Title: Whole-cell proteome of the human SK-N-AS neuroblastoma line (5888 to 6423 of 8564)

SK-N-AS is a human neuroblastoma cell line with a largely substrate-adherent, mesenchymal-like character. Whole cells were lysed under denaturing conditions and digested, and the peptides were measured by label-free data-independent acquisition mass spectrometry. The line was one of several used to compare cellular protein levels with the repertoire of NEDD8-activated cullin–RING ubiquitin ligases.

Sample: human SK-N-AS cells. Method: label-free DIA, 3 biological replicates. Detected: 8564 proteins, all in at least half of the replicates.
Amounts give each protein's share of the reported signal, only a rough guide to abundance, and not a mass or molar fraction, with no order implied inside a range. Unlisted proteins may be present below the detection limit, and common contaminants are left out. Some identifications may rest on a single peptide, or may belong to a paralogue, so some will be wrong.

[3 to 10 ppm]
ABCB8 (Mitochondrial potassium channel ATP-binding subunit); ABHD5 (1-acylglycerol-3-phosphate O-acyltransferase ABHD5); ACSL1 (Long-chain-fatty-acid--CoA ligase 1); ACTMAP (Actin maturation protease); ACTR3B (Actin-related protein 3B); ADARB1 (Double-stranded RNA-specific editase 1); AFAP1 (Actin filament-associated protein 1); AGAP1 (Arf-GAP with GTPase, ANK repeat and PH domain-containing protein 1); AGFG2 (Arf-GAP domain and FG repeat-containing protein 2); AGGF1 (Angiogenic factor with G patch and FHA domains 1); AGO3 (Protein argonaute-3); AGR2 (Anterior gradient protein 2 homolog); AKAP17A (A-kinase anchor protein 17A); AKIRIN2 (Akirin-2); AKR1C3 (Aldo-keto reductase family 1 member C3); AKT3 (RAC-gamma serine/threonine-protein kinase); ALKBH4 (Alpha-ketoglutarate-dependent dioxygenase alkB homolog 4); ALKBH7 (Alpha-ketoglutarate-dependent dioxygenase alkB homolog 7, mitochondrial).
ALS2 (Alsin); AMBRA1 (Activating molecule in BECN1-regulated autophagy protein 1); ANAPC13 (Anaphase-promoting complex subunit 13); ANKRD13A (Ankyrin repeat domain-containing protein 13A); ANKZF1 (tRNA endonuclease ANKZF1); ANO10 (Anoctamin-10); AP4M1 (AP-4 complex subunit mu-1); APC (Adenomatous polyposis coli protein); APOBEC3B (DNA dC->dU-editing enzyme APOBEC-3B); ARHGAP31 (Rho GTPase-activating protein 31); ARHGAP4 (Rho GTPase-activating protein 4); ARHGAP6 (Rho GTPase-activating protein 6); ARHGEF10L (Rho guanine nucleotide exchange factor 10-like protein); ARL10 (ADP-ribosylation factor-like protein 10); ARMH3 (Armadillo-like helical domain-containing protein 3); ARRB1 (Beta-arrestin-1); ARVCF (Splicing regulator ARVCF); AS3MT (Arsenite methyltransferase).
ATAD2B (ATPase family AAA domain-containing protein 2B); ATG2A (Autophagy-related protein 2 homolog A); ATM (Serine-protein kinase ATM); B4GALT6 (Beta-1,4-galactosyltransferase 6); BAK1 (Bcl-2 homologous antagonist/killer); BCL11A (BCL11 transcription factor A); BCL2L1 (Bcl-2-like protein 1); BCL7A (B-cell CLL/lymphoma 7 protein family member A); BCR (Breakpoint cluster region protein); BDH1 (D-beta-hydroxybutyrate dehydrogenase, mitochondrial); BICRA (BRD4-interacting chromatin-remodeling complex-associated protein); BLOC1S3 (Biogenesis of lysosome-related organelles complex 1 subunit 3); BMP2K (BMP-2-inducible protein kinase); BOLA3 (BolA-like protein 3); BRAP (BRCA1-associated protein); BRD9 (Bromodomain-containing protein 9); BRMS1 (Breast cancer metastasis-suppressor 1); BRWD1 (Bromodomain and WD repeat-containing protein 1).
C15orf39 (Uncharacterized protein C15orf39); C1GALT1 (Glycoprotein-N-acetylgalactosamine 3-beta-galactosyltransferase 1); C6orf120 (UPF0669 protein C6orf120); CACHD1 (VWFA and cache domain-containing protein 1); CADM2 (Cell adhesion molecule 2); CALCOCO1 (Calcium-binding and coiled-coil domain-containing protein 1); CAP2 (Adenylyl cyclase-associated protein 2); CAPG (Macrophage-capping protein); CARMIL1 (F-actin-uncapping protein LRRC16A); CBLB (E3 ubiquitin-protein ligase CBL-B); CCDC102A (Coiled-coil domain-containing protein 102A); CCDC32 (Coiled-coil domain-containing protein 32); CCDC83 (Coiled-coil domain-containing protein 83); CCDC85B (Coiled-coil domain-containing protein 85B); CCDC92 (Coiled-coil domain-containing protein 92); CCN1 (CCN family member 1); CCNL1 (Cyclin-L1); CD274 (Programmed cell death 1 ligand 1).
CDAN1 (Codanin-1); CDC45 (Cell division control protein 45 homolog); CDCA3 (Cell division cycle-associated protein 3); CDK16 (Cyclin-dependent kinase 16); CDK17 (Cyclin-dependent kinase 17); CDR2 (Cerebellar degeneration-related protein 2); CDR2L (Cerebellar degeneration-related protein 2-like); CENPS (Centromere protein S); CENPV (Centromere protein V); CEP170B (Centrosomal protein of 170 kDa protein B); CERS5 (Ceramide synthase 5); CHD2 (Chromodomain-helicase-DNA-binding protein 2); CHD9 (Chromodomain-helicase-DNA-binding protein 9); CHRNA3 (Neuronal acetylcholine receptor subunit alpha-3); CHST11 (Carbohydrate sulfotransferase 11); CKAP2L (Cytoskeleton-associated protein 2-like); CLK2 (Dual specificity protein kinase CLK2); CLSPN (Claspin).
CMBL (Carboxymethylenebutenolidase homolog); CNST (Consortin); COA5 (Cytochrome c oxidase assembly factor 5); COL12A1 (Collagen alpha-1(XII) chain); COL28A1 (Collagen alpha-1(XXVIII) chain); COL4A6 (Collagen alpha-6(IV) chain); COQ7 (NADPH-dependent 3-demethoxyubiquinone 3-hydroxylase, mitochondrial); COX18 (Cytochrome c oxidase assembly protein COX18, mitochondrial); COX6A1 (Cytochrome c oxidase subunit 6A1, mitochondrial); COX7A2L (Cytochrome c oxidase subunit 7A2-like, mitochondrial); CRADD (Death domain-containing protein CRADD); CROT (Peroxisomal carnitine O-octanoyltransferase); CRYBG3 (Very large A-kinase anchor protein); CSNK1E (Casein kinase I isoform epsilon); CSNK1G2 (Casein kinase I isoform gamma-2); CST3 (Cystatin-C); CTDNEP1 (CTD nuclear envelope phosphatase 1); CXXC1 (CXXC-type zinc finger protein 1).
CYP4F11 (Cytochrome P450 4F11); DCUN1D4 (DCN1-like protein 4); DDX60 (Probable ATP-dependent RNA helicase DDX60); DENND3 (DENN domain-containing protein 3); DEPDC7 (DEP domain-containing protein 7); DGCR8 (Microprocessor complex subunit DGCR8); DGKE (Diacylglycerol kinase epsilon); DGUOK (Deoxyguanosine kinase, mitochondrial); DHDDS (Dehydrodolichyl diphosphate synthase complex subunit DHDDS); DHX35 (Probable ATP-dependent RNA helicase DHX35); DICER1 (Endoribonuclease Dicer); DNAJC15 (DnaJ homolog subfamily C member 15); DNTTIP1 (Deoxynucleotidyltransferase terminal-interacting protein 1); DOCK1 (Dedicator of cytokinesis protein 1); DOCK10 (Dedicator of cytokinesis protein 10); DOK1 (Docking protein 1); DPH3 (Diphthamide biosynthesis protein 3); DTL (Denticleless protein homolog).
DTX3L (E3 ubiquitin-protein ligase DTX3L); DVL2 (Segment polarity protein dishevelled homolog DVL-2); DVL3 (Segment polarity protein dishevelled homolog DVL-3); DYNC2H1 (Cytoplasmic dynein 2 heavy chain 1); DYNC2I2 (Cytoplasmic dynein 2 intermediate chain 2); EFNB1 (Ephrin-B1); EHD2 (EH domain-containing protein 2); EME1 (Structure-specific endonuclease subunit EME1); EML3 (Echinoderm microtubule-associated protein-like 3); ENTPD6 (Ectonucleoside triphosphate diphosphohydrolase 6); EP400P1 (Putative EP400-like protein); EPB41L2 (Band 4.1-like protein 2); ERBB2 (Receptor tyrosine-protein kinase erbB-2); ERCC5 (DNA excision repair protein ERCC-5); ERCC8 (DNA excision repair protein ERCC-8); ERMP1 (Endoplasmic reticulum metallopeptidase 1); ESCO2 (N-acetyltransferase ESCO2); ETV6 (Transcription factor ETV6).
EXT2 (Exostosin-2); EZH2 (Histone-lysine N-methyltransferase EZH2); F13A1 (Coagulation factor XIII A chain); F2R (Proteinase-activated receptor 1); F8A1 (40-kDa huntingtin-associated protein); FADS3 (Fatty acid desaturase 3); FAM133B (Protein FAM133B); FAM219A (Protein FAM219A); FAM241B (Protein FAM241B); FAM50B (Protein FAM50B); FARP2 (FERM, ARHGEF and pleckstrin domain-containing protein 2); FBRS (Probable fibrosin-1); FBRSL1 (Fibrosin-1-like protein); FBXL12 (F-box/LRR-repeat protein 12); FBXL6 (F-box/LRR-repeat protein 6); FBXO11 (F-box only protein 11); FBXO38 (F-box only protein 38); FBXO45 (F-box/SPRY domain-containing protein 1).
FBXO9 (F-box only protein 9); FBXW9 (F-box/WD repeat-containing protein 9); FCF1 (rRNA-processing protein FCF1 homolog); FCGRT (IgG receptor FcRn large subunit p51); FCSK (L-fucose kinase); FERMT1 (Fermitin family homolog 1); FGD4 (FYVE, RhoGEF and PH domain-containing protein 4); FILIP1 (Filamin-A-interacting protein 1); FOXP3 (Forkhead box protein P3); FRMD4A (FERM domain-containing protein 4A); FUCA2 (Plasma alpha-L-fucosidase); FUT8 (Alpha-(1,6)-fucosyltransferase); GABPB1 (GA-binding protein subunit beta-1); GATA4 (Transcription factor GATA-4); GBP7 (Guanylate-binding protein 7); GEMIN7 (Gem-associated protein 7); GET1 (Guided entry of tail-anchored proteins factor 1); GGACT (Gamma-glutamylaminecyclotransferase).
GJA1 (Gap junction alpha-1 protein); GLRX2 (Glutaredoxin-2, mitochondrial); GMFG (Glia maturation factor gamma); GPATCH1 (G patch domain-containing protein 1); GPATCH3 (G patch domain-containing protein 3); GPBP1 (Vasculin); GPR108 (Protein GPR108); GPS2 (G protein pathway suppressor 2); GRPEL2 (GrpE protein homolog 2, mitochondrial); GSTA4 (Glutathione S-transferase A4); GSTM4 (Glutathione S-transferase Mu 4); GTPBP8 (GTP-binding protein 8); H0Y858 (Toll-like receptor 9); HABP2 (Factor VII-activating protease); HDAC7 (Histone deacetylase 7); HDDC3 (Guanosine-3',5'-bis(diphosphate) 3'-pyrophosphohydrolase MESH1); HECW2 (E3 ubiquitin-protein ligase HECW2); HELB (DNA helicase B).
HMBOX1 (Homeobox-containing protein 1); HMGXB4 (HMG domain-containing protein 4); HOMER2 (Homer protein homolog 2); HOXD11 (Homeobox protein Hox-D11); HPS5 (BLOC-2 complex member HPS5); HSPG2 (Basement membrane-specific heparan sulfate proteoglycan core protein); IFIT1 (Antiviral innate immune response effector IFIT1); IFT52 (Intraflagellar transport protein 52 homolog); IFT74 (Intraflagellar transport protein 74 homolog); IFT81 (Intraflagellar transport protein 81 homolog); ING5 (Inhibitor of growth protein 5); INPP5A (Inositol polyphosphate-5-phosphatase A); INTS15 (Integrator complex subunit 15); IP6K1 (Inositol hexakisphosphate kinase 1); IQCB1 (IQ calmodulin-binding motif-containing protein 1); IRAK4 (Interleukin-1 receptor-associated kinase 4); ISL1 (Insulin gene enhancer protein ISL-1); ITGB3 (Integrin beta-3).
ITPKC (Inositol-trisphosphate 3-kinase C); ITSN2 (Intersectin-2); JADE1 (Protein Jade-1); JUN (Transcription factor Jun); KANSL2 (KAT8 regulatory NSL complex subunit 2); KCT2 (Keratinocyte-associated transmembrane protein 2); KCTD20 (BTB/POZ domain-containing protein KCTD20); KIAA1143 (Uncharacterized protein KIAA1143); KIF13A (Kinesin-like protein KIF13A); KIF1B (Kinesin-like protein KIF1B); KLC3 (Kinesin light chain 3); KLHDC10 (Kelch domain-containing protein 10); KLHL42 (Kelch-like protein 42); KMT2D (Histone-lysine N-methyltransferase 2D); KRTCAP2 (Dolichyl-diphosphooligosaccharide--protein glycosyltransferase subunit KCP2); KYAT1 (Kynurenine--oxoglutarate transaminase 1); LARP6 (La-related protein 6); LATS1 (Serine/threonine-protein kinase LATS1).
LEF1 (Lymphoid enhancer-binding factor 1); LIFR (Leukemia inhibitory factor receptor); LIN54 (Protein lin-54 homolog); LPIN2 (Phosphatidate phosphatase LPIN2); LRP11 (Low-density lipoprotein receptor-related protein 11); LRRC1 (Leucine-rich repeat-containing protein 1); LRRC32 (Transforming growth factor beta activator LRRC32); LRRC42 (Leucine-rich repeat-containing protein 42); LRRC8B (Volume-regulated anion channel subunit LRRC8B); LSAMP (Limbic system-associated membrane protein); LYSMD1 (LysM and putative peptidoglycan-binding domain-containing protein 1); MACO1 (Macoilin); MADD (MAP kinase-activating death domain protein); MANEA (Glycoprotein endo-alpha-1,2-mannosidase); MAP2K5 (Dual specificity mitogen-activated protein kinase kinase 5); MAPT (Microtubule-associated protein tau); MB21D2 (Nucleotidyltransferase MB21D2); MBD1 (Methyl-CpG-binding domain protein 1).
MBOAT2 (Membrane-bound glycerophospholipid O-acyltransferase 2); MCPH1 (Microcephalin); MCRS1 (Microspherule protein 1); MCUR1 (Mitochondrial calcium uniporter regulator 1); MED27 (Mediator of RNA polymerase II transcription subunit 27); MEF2D (Myocyte-specific enhancer factor 2D); MFGE8 (Lactadherin); MIB1 (E3 ubiquitin-protein ligase MIB1); MICALL2 (MICAL-like protein 2); MICU1 (Calcium uptake protein 1, mitochondrial); MID1 (E3 ubiquitin-protein ligase Midline-1); MID1IP1 (Mid1-interacting protein 1); MISP (Mitotic interactor and substrate of PLK1); MKNK1 (MAP kinase-interacting serine/threonine-protein kinase 1); MLXIP (MLX-interacting protein); MLYCD (Malonyl-CoA decarboxylase, mitochondrial); MMGT1 (ER membrane protein complex subunit 5); MOB3A (MOB kinase activator 3A).
MPLKIP (M-phase-specific PLK1-interacting protein); MPP2 (MAGUK p55 subfamily member 2); MPV17 (Mitochondrial inner membrane protein Mpv17); MRPL52 (Large ribosomal subunit protein mL52); MRPS21 (Small ribosomal subunit protein bS21m); MRS2 (Magnesium transporter MRS2 homolog, mitochondrial); MRTFA (Myocardin-related transcription factor A); MSI1 (RNA-binding protein Musashi homolog 1); MTERF3 (Transcription termination factor 3, mitochondrial); MTFR1 (Mitochondrial fission regulator 1); MTHFSD (Methenyltetrahydrofolate synthase domain-containing protein); MTIF2 (Translation initiation factor IF-2, mitochondrial); MYO10 (Unconventional myosin-X); MYO1E (Unconventional myosin-Ie); MYSM1 (Deubiquitinase MYSM1); MZT2A (Mitotic-spindle organizing protein 2A); NABP2 (SOSS complex subunit B1); NADSYN1 (Glutamine-dependent NAD(+) synthetase).
NAGPA (N-acetylglucosamine-1-phosphodiester alpha-N-acetylglucosaminidase); NARF (Nuclear prelamin A recognition factor); NCAM1 (Neural cell adhesion molecule 1); NDNF (Protein NDNF); NEDD1 (Protein NEDD1); NEFM (Neurofilament medium polypeptide); NEIL2 (Endonuclease 8-like 2); NF1 (Neurofibromin); NF2 (Merlin); NFATC4 (Nuclear factor of activated T-cells, cytoplasmic 4); NFIX (Nuclear factor 1 X-type); NFKBIA (NF-kappa-B inhibitor alpha); NFYA (Nuclear transcription factor Y subunit alpha); NKIRAS2 (NF-kappa-B inhibitor-interacting Ras-like protein 2); NLRX1 (NLR family member X1); NME3 (Nucleoside diphosphate kinase 3); NPR2 (Atrial natriuretic peptide receptor 2); NRXN1 (Neurexin-1).
NUP210 (Nuclear pore membrane glycoprotein 210); OBI1 (ORC ubiquitin ligase 1); OGDHL (2-oxoglutarate dehydrogenase-like, mitochondrial); OPTN (Optineurin); OSMR (Oncostatin-M-specific receptor subunit beta); OTULINL (Inactive ubiquitin thioesterase OTULINL); OXSM (3-oxoacyl-[acyl-carrier-protein] synthase, mitochondrial); P4HTM (Transmembrane prolyl 4-hydroxylase); PACS2 (Phosphofurin acidic cluster sorting protein 2); PAGR1 (PAXIP1-associated glutamate-rich protein 1); PALM2AKAP2 (PALM2-AKAP2 fusion protein); PALS1 (Protein PALS1); PANK4 (4'-phosphopantetheine phosphatase); PAPOLG (Poly(A) polymerase gamma); PAQR7 (Membrane progestin receptor alpha); PARP9 (Protein mono-ADP-ribosyltransferase PARP9); PARVG (Gamma-parvin); PCDHB5 (Protocadherin beta-5).
PCGF6 (Polycomb group RING finger protein 6); PDK2 ([Pyruvate dehydrogenase (acetyl-transferring)] kinase isozyme 2, mitochondrial); PEDS1 (Plasmanylethanolamine desaturase 1); PET117 (Protein PET117 homolog, mitochondrial); PEX13 (Peroxisomal membrane protein PEX13); PHF8 (Histone lysine demethylase PHF8); PHLDB1 (Pleckstrin homology-like domain family B member 1); PI4K2B (Phosphatidylinositol 4-kinase type 2-beta); PIAS1 (E3 SUMO-protein ligase PIAS1); PINX1 (PIN2/TERF1-interacting telomerase inhibitor 1); PISD (Phosphatidylserine decarboxylase proenzyme, mitochondrial); PLA2G15 (Lysosomal phospholipase A and acyltransferase); PLAUR (Urokinase plasminogen activator surface receptor); PLEKHA2 (Pleckstrin homology domain-containing family A member 2); PLEKHA8P1/PLEKHA8 (Putative protein PLEKHA9); PLEKHF2 (Pleckstrin homology domain-containing family F member 2); PLEKHG2 (Pleckstrin homology domain-containing family G member 2); PLEKHM2 (Pleckstrin homology domain-containing family M member 2).
PLPP1 (Phospholipid phosphatase 1); PLXNB2 (Plexin-B2); PM20D2 (Xaa-Arg dipeptidase); PODXL2 (Podocalyxin-like protein 2); POFUT2 (GDP-fucose protein O-fucosyltransferase 2); POLE2 (DNA polymerase epsilon subunit 2); POLM (DNA-directed DNA/RNA polymerase mu); POLR3K (DNA-directed RNA polymerase III subunit RPC10); POMK (Protein O-mannose kinase); PPDPF (Pancreatic progenitor cell differentiation and proliferation factor); PPP1R12C (Protein phosphatase 1 regulatory subunit 12C); PPP2R2D (Serine/threonine-protein phosphatase 2A 55 kDa regulatory subunit B delta isoform); PRKAB2 (5'-AMP-activated protein kinase subunit beta-2); PRKAR1B (cAMP-dependent protein kinase type I-beta regulatory subunit); PRKCD (Protein kinase C delta type); PRMT6 (Protein arginine N-methyltransferase 6); PRR5-ARHGAP8 (PRR5-ARHGAP8 readthrough); PRSS23 (Serine protease 23).
PSMB10 (Proteasome subunit beta type-10); PTDSS1 (Phosphatidylserine synthase 1); PTDSS2 (Phosphatidylserine synthase 2); PTPN21 (Tyrosine-protein phosphatase non-receptor type 21); PTPRC (Receptor-type tyrosine-protein phosphatase C); PTPRG (Receptor-type tyrosine-protein phosphatase gamma); PTTG1/PTTG2 (Securin); PUS3 (tRNA pseudouridine(38/39) synthase); PWWP2A (PWWP domain-containing protein 2A); PYCARD (Apoptosis-associated speck-like protein containing a CARD); R3HCC1L (Coiled-coil domain-containing protein R3HCC1L); RAB11FIP5 (Rab11 family-interacting protein 5); RAB34 (Ras-related protein Rab-34); RAB39A (Ras-related protein Rab-39A); RAB4B (Ras-related protein Rab-4B); RABGAP1L (Rab GTPase-activating protein 1-like); RAD51AP1 (RAD51-associated protein 1); RALGAPA1 (Ral GTPase-activating protein subunit alpha-1).
RANBP6 (Ran-binding protein 6); RBPMS2 (RNA-binding protein with multiple splicing 2); RECQL4 (ATP-dependent DNA helicase Q4); REL (Proto-oncogene c-Rel); RETREG2 (Reticulophagy regulator 2); RFX3 (Transcription factor RFX3); RGS2 (Regulator of G-protein signaling 2); RHOT1 (Mitochondrial Rho GTPase 1); RIOK3 (Serine/threonine-protein kinase RIO3); RIPOR1 (Rho family-interacting cell polarization regulator 1); RMND1 (Required for meiotic nuclear division protein 1 homolog); RNF138 (E3 ubiquitin-protein ligase RNF138); RNF34 (E3 ubiquitin-protein ligase RNF34); RNF4 (E3 ubiquitin-protein ligase RNF4); RNF5 (E3 ubiquitin-protein ligase RNF5); RNF7 (RING-box protein 2); RNPC3 (RNA-binding region-containing protein 3); RPP14 (Ribonuclease P protein subunit p14).
RPS6KA6 (Ribosomal protein S6 kinase alpha-6); RSAD1 (Radical S-adenosyl methionine domain-containing protein 1, mitochondrial); RTKN (Rhotekin); RUFY2 (RUN and FYVE domain-containing protein 2); RWDD1 (RWD domain-containing protein 1); SARM1 (NAD(+) hydrolase SARM1); SASS6 (Spindle assembly abnormal protein 6 homolog); SATB1 (DNA-binding protein SATB1); SBF1 (Myotubularin-related protein 5); SC5D (Lathosterol oxidase); SDHD (Succinate dehydrogenase [ubiquinone] cytochrome b small subunit, mitochondrial); SEC11C (Signal peptidase complex catalytic subunit SEC11C); SFXN2 (Sideroflexin-2); SFXN4 (Sideroflexin-4); SH2B1 (SH2B adapter protein 1); SH3D19 (SH3 domain-containing protein 19); SHCBP1 (SHC SH2 domain-binding protein 1); SIPA1L1 (Signal-induced proliferation-associated 1-like protein 1).
SIRPA (Tyrosine-protein phosphatase non-receptor type substrate 1); SIX4 (Homeobox protein SIX4); SLC16A3 (Monocarboxylate transporter 4); SLC25A29 (Mitochondrial basic amino acids transporter); SLC26A2 (Sulfate transporter); SLC27A6 (Long-chain fatty acid transport protein 6); SLC35F6 (Solute carrier family 35 member F6); SLC37A3 (Sugar phosphate exchanger 3); SLC39A10 (Zinc transporter ZIP10); SLC39A11 (Zinc transporter ZIP11); SLC9A1 (Sodium/hydrogen exchanger 1); SLC9A6 (Sodium/hydrogen exchanger 6); SLFN11 (Schlafen family member 11); SLITRK5 (SLIT and NTRK-like protein 5); SNX19 (Sorting nexin-19); SP2 (Transcription factor Sp2); SPICE1 (Spindle and centriole-associated protein 1); SSNA1 (Microtubule nucleation factor SSNA1).
STAMBPL1 (AMSH-like protease); STAT6 (Signal transducer and activator of transcription 6); STK17B (Serine/threonine-protein kinase 17B); STX17 (Syntaxin-17); SYNGR1 (Synaptogyrin-1); SYP (Synaptophysin); SYS1 (Protein SYS1 homolog); TAB2 (TGF-beta-activated kinase 1 and MAP3K7-binding protein 2); TAF5L (TAF5-like RNA polymerase II p300/CBP-associated factor-associated factor 65 kDa subunit 5L); TAMM41 (Phosphatidate cytidylyltransferase, mitochondrial); TAP2 (Antigen peptide transporter 2); TAPT1 (Transmembrane anterior posterior transformation protein 1 homolog); TARBP1 (tRNA (guanosine(18)-2'-O)-methyltransferase TARBP1); TATDN3 (Deoxyribonuclease TATDN3); TBC1D10A (TBC1 domain family member 10A); TBC1D17 (TBC1 domain family member 17); TBL1X (F-box-like/WD repeat-containing protein TBL1X); TCEA2 (Transcription elongation factor A protein 2).
TDG (G/T mismatch-specific thymine DNA glycosylase); TEX2 (Testis-expressed protein 2); TEX30 (Testis-expressed protein 30); TFAP4 (Transcription factor AP-4); TGFB1 (Transforming growth factor beta-1 proprotein); TGIF2LX (Homeobox protein TGIF2LX); THAP12 (52 kDa repressor of the inhibitor of the protein kinase); THBS2 (Thrombospondin-2); TIMM10B (Mitochondrial import inner membrane translocase subunit Tim10 B); TLE5 (TLE family member 5); TLK1 (Serine/threonine-protein kinase tousled-like 1); TMBIM1 (Protein lifeguard 3); TMEM119 (Transmembrane protein 119); TMEM201 (Transmembrane protein 201); TMEM231 (Transmembrane protein 231); TMEM259 (Membralin); TMEM35B (Transmembrane protein 35B); TMEM47 (Transmembrane protein 47).
TNRC6B (Trinucleotide repeat-containing gene 6B protein); TOMM5 (Mitochondrial import receptor subunit TOM5 homolog); TOPBP1 (DNA topoisomerase 2-binding protein 1); TOX (Thymocyte selection-associated high mobility group box protein TOX); TRIM2 (Tripartite motif-containing protein 2); TRIM5 (Tripartite motif-containing protein 5); TRIM67 (Tripartite motif-containing protein 67); TRIT1 (tRNA dimethylallyltransferase); TRPS1 (Zinc finger transcription factor Trps1); TRPT1 (tRNA 2'-phosphotransferase 1); TSC1 (Hamartin); TSC22D2 (TSC22 domain family protein 2); TSEN2 (tRNA-splicing endonuclease subunit Sen2); TSPYL1 (Testis-specific Y-encoded-like protein 1); TSPYL2 (Testis-specific Y-encoded-like protein 2); TTC19 (Tetratricopeptide repeat protein 19, mitochondrial); TTC39C (Tetratricopeptide repeat protein 39C); TTF2 (Transcription termination factor 2).
TUBA8 (Tubulin alpha-8 chain); TUBB1 (Tubulin beta-1 chain); TUBGCP5 (Gamma-tubulin complex component 5); TYW1 (S-adenosyl-L-methionine-dependent tRNA 4-demethylwyosine synthase TYW1); UBA7 (Ubiquitin-like modifier-activating enzyme 7); UBAC1 (Ubiquitin-associated domain-containing protein 1); UBE2J2 (Ubiquitin-conjugating enzyme E2 J2); UCK1 (Uridine-cytidine kinase 1); UGGT2 (UDP-glucose:glycoprotein glucosyltransferase 2); UNC93B1 (Protein unc-93 homolog B1); UPRT (Uracil phosphoribosyltransferase homolog); USF1 (Upstream stimulatory factor 1); USP19 (Ubiquitin carboxyl-terminal hydrolase 19); USP42 (Ubiquitin carboxyl-terminal hydrolase 42); USP6NL (USP6 N-terminal-like protein); VAV3 (Guanine nucleotide exchange factor VAV3); VPS50 (Syndetin); VPS8 (Vacuolar protein sorting-associated protein 8 homolog).
VRK2 (Serine/threonine-protein kinase VRK2); WASHC2C (WASH complex subunit 2C); WDR37 (WD repeat-containing protein 37); WDR41 (WD repeat-containing protein 41); WDR45 (WD repeat domain phosphoinositide-interacting protein 4); WDR48 (WD repeat-containing protein 48); WDR54 (WD repeat-containing protein 54); WRAP53 (Telomerase Cajal body protein 1); XXYLT1 (Xyloside xylosyltransferase 1); XYLT2 (Xylosyltransferase 2); YIPF2 (Protein YIPF2); ZBED4 (Zinc finger BED domain-containing protein 4); ZBTB21 (Zinc finger and BTB domain-containing protein 21); ZBTB33 (Transcriptional regulator Kaiso); ZC3H8 (Zinc finger CCCH domain-containing protein 8); ZCCHC9 (Zinc finger CCHC domain-containing protein 9); ZDHHC5 (Palmitoyltransferase ZDHHC5); ZEB1 (Zinc finger E-box-binding homeobox 1).
ZFP1 (Zinc finger protein 1 homolog); ZFP91 (E3 ubiquitin-protein ligase ZFP91); ZFPM1 (Zinc finger protein ZFPM1); ZFX (Zinc finger X-chromosomal protein); ZNF121 (Zinc finger protein 121); ZNF185 (Zinc finger protein 185); ZNF444 (Zinc finger protein 444); ZNF462 (Zinc finger protein 462); ZNF511 (Zinc finger protein 511); ZNF532 (Zinc finger protein 532); ZNF680 (Zinc finger protein 680); ZNF768 (Zinc finger protein 768); ZNF800 (Zinc finger protein 800); ZNFX1 (NFX1-type zinc finger-containing protein 1).